== 4-Imidazolone-5-propanoic acid ==

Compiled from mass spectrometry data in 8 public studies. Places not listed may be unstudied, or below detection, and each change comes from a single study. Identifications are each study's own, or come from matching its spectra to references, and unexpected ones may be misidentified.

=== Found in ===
  larva (Danio rerio): 1 study
  fibroblasts (Homo sapiens): 1 study
  blood plasma (Homo sapiens): 1 study
  skeletal muscle (Mus musculus): 1 study
  soft tissue sarcoma (Mus musculus): 1 study
  lung (Mus musculus): 1 study
  skeletal muscle (tibialis anterior) (Mus musculus): 1 study
  skeletal muscle (upper arm) (Mus musculus): 1 study
  liver (Mus musculus): 1 study
  macrophages (Mus musculus): 1 study
  cultured cells (Trypanosoma brucei brucei): 1 study